Akr1cl Aldo-keto reductase family 1, member C-like, Mus musculus

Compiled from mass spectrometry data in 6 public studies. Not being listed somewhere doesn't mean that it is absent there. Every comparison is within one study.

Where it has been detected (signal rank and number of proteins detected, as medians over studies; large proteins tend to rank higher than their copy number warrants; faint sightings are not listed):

  testis: no. 520 of 6600 (4 studies, 310 to 1800)

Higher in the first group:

  postnatal day 15 vs day 10 — oocytes isolated from mouse ovaries — 1.7-fold (n=6)

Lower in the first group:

  germline Ucp1 knockout vs wild type — brown adipose tissue of adult mice — 3.9-fold (n=8)